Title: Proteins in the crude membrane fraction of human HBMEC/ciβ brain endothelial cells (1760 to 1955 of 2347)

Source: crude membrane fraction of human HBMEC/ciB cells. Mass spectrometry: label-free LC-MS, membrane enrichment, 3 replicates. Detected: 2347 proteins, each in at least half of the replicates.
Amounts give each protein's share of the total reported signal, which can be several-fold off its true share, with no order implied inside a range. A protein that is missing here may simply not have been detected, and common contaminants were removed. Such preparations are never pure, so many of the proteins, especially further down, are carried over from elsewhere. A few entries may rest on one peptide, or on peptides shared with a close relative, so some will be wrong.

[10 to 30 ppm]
ATP-binding cassette sub-family B member 10, mitochondrial (ABCB10); Acyl-coenzyme A thioesterase 8 (ACOT8); Low molecular weight phosphotyrosine protein phosphatase (ACP1); Aminoacyl tRNA synthase complex-interacting multifunctional protein 1 (AIMP1); Aldehyde dehydrogenase family 3 member B1 (ALDH3B1); Anthrax toxin receptor 2 (ANTXR2); AP-1 complex subunit sigma-2 (AP1S2); Gamma-secretase subunit APH-1A (APH1A); Rho GTPase-activating protein 1 (ARHGAP1); Splicing regulator ARVCF (ARVCF); Atlastin-2 (ATL2); V-type proton ATPase 116 kDa subunit a 2 (ATP6V0A2); BAR/IMD domain-containing adapter protein 2 (BAIAP2); 2-oxoisovalerate dehydrogenase subunit beta, mitochondrial (BCKDHB); BET1 homolog (BET1); Mitotic checkpoint protein BUB3 (BUB3); UPF0449 protein C19orf25 (C19orf25); Lymphocyte function-associated antigen 3 (CD58); Mitochondrial intermembrane space import and assembly protein 40 (CHCHD4); Charged multivesicular body protein 6 (CHMP6); Clathrin interactor 1 (CLINT1); COMM domain-containing protein 3 (COMMD3); Cytochrome c oxidase subunit 6A1, mitochondrial (COX6A1); Cytochrome c oxidase subunit 7A2-like, mitochondrial (COX7A2L); Cold shock domain-containing protein E1 (CSDE1); Cystatin-C (CST3); CTP synthase 1 (CTPS1); Cullin-4B (CUL4B).
Plasma membrane ascorbate-dependent reductase CYBRD1 (CYBRD1); Sterol 26-hydroxylase, mitochondrial (CYP27A1); Diacylglycerol lipase-beta (DAGLB); Dynactin subunit 1 (DCTN1); DCN1-like protein 3 (DCUN1D3); Sphingolipid delta(4)-desaturase DES1 (DEGS1); Deoxyribose-phosphate aldolase (DERA); Derlin-2 (DERL2); DnaJ homolog subfamily C member 9 (DNAJC9); Dedicator of cytokinesis protein 9 (DOCK9); Protein C-mannosyl-transferase DPY19L1 (DPY19L1); Thymidylate kinase (DTYMK); Peroxisomal bifunctional enzyme (EHHADH); Eukaryotic translation initiation factor 5 (EIF5); Eukaryotic translation initiation factor 5B (EIF5B); ER membrane protein complex subunit 10 (EMC10); Epithelial membrane protein 3 (EMP3); Epsin-2 (EPN2); GTPase Era, mitochondrial (ERAL1); Exocyst complex component 1 (EXOC1); Acyl-CoA (8-3)-desaturase (FADS1); Protein FAM210B, mitochondrial (FAM210B); Farnesyl pyrophosphate synthase (FDPS); Adrenodoxin, mitochondrial (FDX1); NADPH:adrenodoxin oxidoreductase, mitochondrial (FDXR); Peptidyl-prolyl cis-trans isomerase FKBP5 (FKBP5); Protein flightless-1 homolog (FLII); Large ribosomal subunit protein mL64 (GADD45GIP1).
Growth/differentiation factor 15 (GDF15); Alpha-galactosidase A (GLA); D-glucuronyl C5-epimerase (GLCE); Golgi SNAP receptor complex member 1 (GOSR1); Histidine--tRNA ligase, mitochondrial (HARS2); HCG1984214, isoform CRA_a (hCG_1984214); Haloacid dehalogenase-like hydrolase domain-containing 5 (HDHD5); Huntingtin-interacting protein 1 (HIP1); High mobility group protein B3 (HMGB3); Heterogeneous nuclear ribonucleoprotein R (HNRNPR); Hypoxanthine-guanine phosphoribosyltransferase (HPRT1); Insulin-like growth factor 2 mRNA-binding protein 2 (IGF2BP2); Vascular endothelial growth factor receptor 2 (KDR); Importin subunit alpha-4 (KPNA3); Laminin subunit alpha-5 (LAMA5); Leucine--tRNA ligase, mitochondrial (LARS2); Lethal(2) giant larvae protein homolog 1 (LLGL1); VIP36-like protein (LMAN2L); Acyl-CoA:lysophosphatidylglycerol acyltransferase 1 (LPGAT1); LYR motif-containing protein 4 (LYRM4); DNA replication licensing factor MCM7 (MCM7); NADP-dependent malic enzyme, mitochondrial (ME3); Mitofusin-1 (MFN1); Major facilitator superfamily domain-containing protein 10 (MFSD10); Alpha-1,3-mannosyl-glycoprotein 2-beta-N-acetylglucosaminyltransferase (MGAT1); Calcium uptake protein 2, mitochondrial (MICU2); Large ribosomal subunit protein uL3m (MRPL3); Large ribosomal subunit protein mL50 (MRPL50).
Large ribosomal subunit protein mL53 (MRPL53); Small ribosomal subunit protein uS3m (MRPS24); Large ribosomal subunit protein mL65 (MRPS30); Mitochondrial fission regulator 1-like (MTFR1L); Myotrophin (MTPN); Mitochondrial transcription rescue factor 1 (MTRES1); Myc target protein 1 (MYCT1); Myosin light chain kinase, smooth muscle (MYLK); Nucleosome assembly protein 1-like 4 (NAP1L4); NADH dehydrogenase [ubiquinone] 1 beta subcomplex subunit 9 (NDUFB9); Adaptin ear-binding coat-associated protein 2 (NECAP2); E3 ubiquitin-protein ligase NEDD4 (NEDD4); Omega-amidase NIT2 (NIT2); Nucleoside diphosphate kinase 3 (NME3); Normal mucosa of esophagus-specific gene 1 protein (NMES1); Nicotinamide N-methyltransferase (NNMT); Nucleobindin-1 (NUCB1); Nuclear pore complex protein Nup155 (NUP155); Nuclear pore glycoprotein p62 (NUP62); Nuclear pore complex protein Nup93 (NUP93); Optic atrophy 3 protein (OPA3); Calcium release-activated calcium channel protein 1 (ORAI1); Oxysterol-binding protein-related protein 9 (OSBPL9); Serine/threonine-protein kinase OSR1 (OXSR1); Polyadenylate-binding protein 4 (PABPC4); Polyadenylate-binding protein 2 (PABPN1); Platelet-activating factor acetylhydrolase IB subunit beta (PAFAH1B1); Mitochondrial import inner membrane translocase subunit TIM16 (PAM16).
Programmed cell death 1 ligand 2 (PDCD1LG2); Programmed cell death protein 5 (PDCD5); 2',5'-phosphodiesterase 12 (PDE12); Xaa-Pro dipeptidase (PEPD); Prefoldin subunit 2 (PFDN2); GPI-anchor transamidase component PIGS (PIGS); Serine/threonine-protein kinase N2 (PKN2); Phospholipase A-2-activating protein (PLAA); Pleckstrin homology domain-containing family O member 2 (PLEKHO2); Patatin-like phospholipase domain-containing protein 6 (PNPLA6); Serine/threonine-protein phosphatase 2B catalytic subunit beta isoform (PPP3CB); Protein kinase C alpha type (PRKCA); 26S proteasome regulatory subunit 8 (PSMC5); 26S proteasome regulatory subunit 10B (PSMC6); 26S proteasome non-ATPase regulatory subunit 8 (PSMD8); Proteasome activator complex subunit 3 (PSME3); Pentraxin-related protein PTX3 (PTX3); Ras-related protein Rab-3B (RAB3B); Ran GTPase-activating protein 1 (RANGAP1); Protein RCC2 (RCC2); Rhomboid domain-containing protein 2 (RHBDD2); Rho-related GTP-binding protein RhoB (RHOB); Aminopeptidase B (RNPEP); Rho-associated protein kinase 2 (ROCK2); Small ribosomal subunit protein uS19 (RPS15); Ras suppressor protein 1 (RSU1); Serine--tRNA ligase, cytoplasmic (SARS1); 45 kDa calcium-binding protein (SDF4).
Protein transport protein Sec24D (SEC24D); Selenoprotein N (SELENON); Serine incorporator 1 (SERINC1); Serine incorporator 3 (SERINC3); Vesicle transport protein SFT2B (SFT2D2); Adapter SH3BGRL (SH3BGRL); Sigma non-opioid intracellular receptor 1 (SIGMAR1); Superkiller complex protein 8 (SKIC8); Neutral amino acid transporter A (SLC1A4); Mitochondrial carnitine/acylcarnitine carrier protein (SLC25A20); Solute carrier family 2, facilitated glucose transporter member 6 (SLC2A6); Sodium-coupled neutral amino acid symporter 1 (SLC38A1); Sodium-coupled neutral amino acid symporter 2 (SLC38A2); Zinc transporter ZIP1 (SLC39A1); Solute carrier family 41 member 3 (SLC41A3); Large neutral amino acids transporter small subunit 1 (SLC7A5); Structural maintenance of chromosomes protein 4 (SMC4); Sorting nexin-8 (SNX8); SPRY domain-containing protein 7 (SPRYD7); Serine/arginine-rich splicing factor 7 (SRSF7); Double-stranded RNA-binding protein Staufen homolog 1 (STAU1); E3 ubiquitin-protein ligase CHIP (STUB1); Phosphatidate cytidylyltransferase, mitochondrial (TAMM41); Angiopoietin-1 receptor (TEK); Dimethyladenosine transferase 2, mitochondrial (TFB2M); Trans-Golgi network integral membrane protein 2 (TGOLN2); Mitochondrial import inner membrane translocase subunit Tim8 B (TIMM8B); Tight junction protein 2 (TJP2).
Transmembrane protein 222 (TMEM222); TMEM256-PLSCR3 readthrough (NMD candidate) (TMEM256-PLSCR3); Mitochondrial import receptor subunit TOM7 homolog (TOMM7); DNA topoisomerase 1 (TOP1); Torsin-2A (TOR2A); Torsin-4A (TOR4A); Tropomyosin beta chain (TPM2); Tetraspanin-3 (TSPAN3); Tetraspanin-4 (TSPAN4); Tubulin alpha-4A chain (TUBA4A); Twinfilin-1 (TWF1); Twinfilin-2 (TWF2); Splicing factor U2AF 35 kDa subunit (U2AF1); NEDD8-activating enzyme E1 catalytic subunit (UBA3); Ubiquitin-conjugating enzyme E2 D3 (UBE2D3); Ubiquitin-conjugating enzyme E2 L3 (UBE2L3); NEDD8-conjugating enzyme Ubc12 (UBE2M); UTP--glucose-1-phosphate uridylyltransferase (UGP2); Ubiquinol-cytochrome c reductase complex assembly factor 2 (UQCC2); Ubiquinol-cytochrome c reductase complex assembly factor 5 (UQCC5); Vesicle-associated membrane protein 8 (VAMP8); Vacuole membrane protein 1 (VMP1); Vacuolar protein sorting-associated protein 4B (VPS4B); WD repeat-containing protein 11 (WDR11); Xaa-Pro aminopeptidase 1 (XPNPEP1); Protein YIF1A (YIF1A); Protein YIPF5 (YIPF5); Palmitoyltransferase ZDHHC13 (ZDHHC13).